== 5566689 – Uncharacterized protein, Aedes aegypti ==

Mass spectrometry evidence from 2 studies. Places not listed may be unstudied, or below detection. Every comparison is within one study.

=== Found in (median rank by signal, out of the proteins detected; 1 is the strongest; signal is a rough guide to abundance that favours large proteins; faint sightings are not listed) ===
- midgut; no. 790 of 2900 (1 study)
- embryo (Aedes aegypti with Wolbachia pipientis); no. 560 of 1000 (1 study)
- testis (Aedes aegypti with Wolbachia pipientis); no. 1200 of 2400 (1 study)